# Asparagine synthetase [glutamine-hydrolyzing] 2 (ASN2), Saccharomyces cerevisiae [P49090]

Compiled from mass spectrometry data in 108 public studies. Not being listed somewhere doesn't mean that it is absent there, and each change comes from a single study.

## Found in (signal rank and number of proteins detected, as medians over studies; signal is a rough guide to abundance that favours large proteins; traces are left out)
* cultured cells — no. 250 of 2800 (94 studies, middle half 200 to 370)
* colonies — no. 420 of 2500 (1 study)
* meiotic cells — no. 460 of 2600 (1 study)

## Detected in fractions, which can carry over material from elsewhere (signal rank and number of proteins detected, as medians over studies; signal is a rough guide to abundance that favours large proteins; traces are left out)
* cultured cells, cytosol — no. 170 of 2600 (1 study)
* cultured cells, soluble fraction — no. 170 of 2200 (4 studies, 79 to 240)
* cultured cells, 24,000 g pellet — no. 490 of 3400 (1 study)
* cultured cells, 12,000 g pellet — no. 500 of 3600 (1 study)
* cultured cells, monosome fraction F1 — no. 280 of 1000 (1 study)
* cultured cells, 1,000 g pellet — no. 600 of 3900 (1 study)
* cultured cells, 3,000 g pellet — no. 610 of 3900 (1 study)
* cultured cells, insoluble fraction — no. 570 of 3000 (2 studies, 540 to 600)
* cultured cells, vacuoles — no. 480 of 2000 (1 study)
* cultured cells, nucleus — no. 620 of 3400 (2 studies, 520 to 720)
* cultured cells, 6,000 g pellet — no. 690 of 4000 (1 study)
* cultured cells, chromatin — no. 820 of 4300 (2 studies, 520 to 1100)
* cultured cells, mitochondria — no. 1100 of 4100 (1 study)

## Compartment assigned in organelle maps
* cytosol — yeast cells

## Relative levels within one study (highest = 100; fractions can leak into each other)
* fractions of cultured cells: whole 100, crude membranes 14, carbonate-washed membranes 13, ER membranes, Rtn1 immunoisolation 10
* fractions of cultured cells: 100 kDa filter retentate 100, 50 kDa filter retentate 62, 30 kDa filter retentate 5
* fractions of cultured cells: cytosol 100, 3,000 g pellet 24, 1,000 g pellet 23, 24,000 g pellet 19, down to 78,000 g pellet 5

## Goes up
* Hsf1 depletion with Msn2/Msn4 deletion vs wild type, at 37 °C for 60 min, in Saccharomyces cerevisiae cells: 2.1x (n=3)
* desiccated and rehydrated soluble fraction vs total lysate, in clarified lysate of Saccharomyces cerevisiae BY4742 cells from log-phase culture: 1.7x (n=3)

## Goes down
* nitrogen limitation (C/N 30) vs carbon limitation, in Saccharomyces cerevisiae chemostat cultures at dilution rate 0.2 per hour: 1.6x (n=2)
* nitrogen limitation (C/N 50) vs carbon limitation, in Saccharomyces cerevisiae chemostat cultures at dilution rate 0.2 per hour: 1.7x (n=2)
* 0.45 mM H2O2 (15 min) vs untreated, monosome fraction, in sucrose gradient fractions of formaldehyde-crosslinked cytoplasmic extracts from Saccharomyces cerevisiae BY4741 cells: 1.7x (n=4)
* ethanol vs glucose as carbon source, wild type, in Saccharomyces cerevisiae cells: 1.5x (n=4)
* 37 °C vs 23 °C in wild type, in mitochondria isolated from Saccharomyces cerevisiae YPH499 cells: 1.5x (n=4)

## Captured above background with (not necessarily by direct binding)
* HA-PUB1 WT pull-down vs background control pull-down, in anti-HA pull-downs from Saccharomyces cerevisiae cell lysates: 3.3x (n=5)
* HA-PUB1 mutant N pull-down vs background control pull-down, in anti-HA pull-downs from Saccharomyces cerevisiae cell lysates: 4.2x (n=5)

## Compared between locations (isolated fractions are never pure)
* pellet vs supernatant fraction, unstressed, in high-speed sedimentation fractions of cross-linked lysate of Saccharomyces cerevisiae cells expressing Myc-tagged Tpk3: 39x lower (n=3)
* Elo3-isolated ER membranes vs whole cell lysate, in Saccharomyces cerevisiae cells expressing Elo3 bait grown in SCD complete medium: 7.8x lower (n=3)
* Rtn1-isolated ER membranes vs whole cell lysate, in Saccharomyces cerevisiae cells expressing Rtn1 bait grown in SCD complete medium: 6x lower (n=3)

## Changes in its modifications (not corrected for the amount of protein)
* T205 phosphorylation (P49090): 8 days of starvation vs exponential growth, both untreated, in Saccharomyces cerevisiae cells grown in SD medium: quantified only in day 8 untreated (n=3)